**Bos taurus CFH (Complement factor H)**

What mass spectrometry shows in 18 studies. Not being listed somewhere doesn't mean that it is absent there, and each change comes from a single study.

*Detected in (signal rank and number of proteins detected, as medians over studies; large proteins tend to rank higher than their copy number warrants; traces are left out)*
blood serum: #44 of 400 (1 study)
blood plasma: #42 of 220 (2 studies, 38 to 45)
corpus luteum: #150 of 1700 (1 study)
vitreous humor: #170 of 1200 (1 study)
milk (Bos mutus with Bos taurus): #120 of 410 (1 study)
milk: #160 of 410 (2 studies, 110 to 220)
cottage cheese (microbial community with Bos taurus): #260 of 700 (1 study)
testis: #970 of 4400 (1 study)
liver: #430 of 720 (1 study)
Brie cheese (microbial community with Bos taurus): #670 of 1400 (1 study)
embryo: #760 of 1700 (1 study)
anterior pituitary: #1100 of 3800 (1 study)
kidney: #1400 of 5200 (1 study)
cumulus cells: #980 of 2100 (1 study)
rumen epithelium: #1200 of 3000 (1 study)
arcuate nucleus: #1700 of 4300 (1 study)

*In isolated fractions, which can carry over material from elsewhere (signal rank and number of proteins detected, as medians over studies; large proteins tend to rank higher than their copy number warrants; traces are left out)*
fetal bovine serum, small extracellular vesicles: #18 of 800 (1 study)
ovarian medulla, decellularized extracellular matrix: #71 of 2200 (1 study)
ovarian cortex, decellularized extracellular matrix: #110 of 1900 (1 study)
endometrium, decellularized extracellular matrix: #130 of 1900 (1 study)
oviduct, decellularized extracellular matrix: #160 of 2500 (1 study)
blood serum, filter-retained particles: #160 of 1100 (1 study)

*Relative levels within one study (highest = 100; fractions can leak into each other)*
ovarian medulla decellularized extracellular matrix 100, ovarian cortex decellularized extracellular matrix 57, oviduct decellularized extracellular matrix 39, endometrium decellularized extracellular matrix 38

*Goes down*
estrous cycle day 8-12 vs day 5-7 — corpus luteum of German Fleckvieh dairy cows — 1.9-fold (n=8)
pregnancy month >7 vs month 1-2 — corpus luteum of German Fleckvieh dairy cows — 1.9-fold (n=8)
heat inactivation after EV depletion vs no heat inactivation — small extracellular vesicles isolated by ultracentrifugation from foetal bovine serum — 2.6-fold (n=3)
heat inactivation after EV depletion vs heat inactivation before EV depletion — small extracellular vesicles isolated by ultracentrifugation from foetal bovine serum — 2.1-fold (n=3)

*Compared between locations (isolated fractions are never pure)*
ovarian cortex vs ovarian medulla — Bos taurus decellularized extracellular matrix — 1.7-fold lower (n=10)